## I79_015596, La-related protein 4, Cricetulus griseus

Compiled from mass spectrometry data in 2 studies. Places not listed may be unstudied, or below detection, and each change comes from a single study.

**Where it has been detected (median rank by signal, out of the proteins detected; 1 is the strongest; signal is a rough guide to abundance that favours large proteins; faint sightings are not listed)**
- CHO-K1 cells	rank 2100 of 5000 (2 studies, 2000 to 2300)
- CHO-K1GS cells	rank 2100 of 4700 (1 study)

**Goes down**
- non-antibody-producing CHO-K1GS cells grown in shake-flask culture; stationary phase (168 h) vs exponential growth phase (96 h): 1.8x (n=4)